Title: SCP2, Sterol carrier protein 2, Canis lupus [A0A5F4CP61]

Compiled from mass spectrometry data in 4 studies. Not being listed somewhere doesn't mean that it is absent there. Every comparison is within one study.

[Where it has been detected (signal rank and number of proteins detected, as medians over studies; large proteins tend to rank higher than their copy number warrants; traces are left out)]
MDCK cells (Canis lupus familiaris with Influenza A virus) | no. 88 of 1300 (1 study)
SI-6 cells (Canis lupus familiaris with Influenza A virus) | no. 120 of 1300 (1 study)
endothelial colony-forming cells | no. 630 of 7200 (1 study)

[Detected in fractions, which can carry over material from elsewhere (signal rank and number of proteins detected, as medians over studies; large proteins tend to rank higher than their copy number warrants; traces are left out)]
MDCK cells, extracellular vesicles | no. 100 of 780 (1 study)
duodenum, mucus | no. 510 of 3300 (1 study)
distal colon, mucus | no. 570 of 3600 (1 study)
ileum, mucus | no. 570 of 3100 (1 study)
proximal colon, mucus | no. 580 of 3200 (1 study)
jejunum, mucus | no. 820 of 3500 (1 study)